== Xenopus tropicalis rps2 (40S ribosomal protein S2) [Q68ER8] ==

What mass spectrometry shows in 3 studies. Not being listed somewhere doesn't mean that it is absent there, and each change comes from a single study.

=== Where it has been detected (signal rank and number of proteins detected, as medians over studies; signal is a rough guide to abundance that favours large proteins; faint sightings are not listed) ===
• embryo	rank 110 of 1900 (1 study)
• toe tip	rank 200 of 2300 (1 study)
• back skin	rank 220 of 2100 (1 study)
• toe tip with claw	rank 230 of 2100 (1 study)

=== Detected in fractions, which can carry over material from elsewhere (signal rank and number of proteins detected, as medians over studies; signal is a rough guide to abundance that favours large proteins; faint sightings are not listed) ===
• skin, stratum corneum	rank 260 of 1200 (1 study)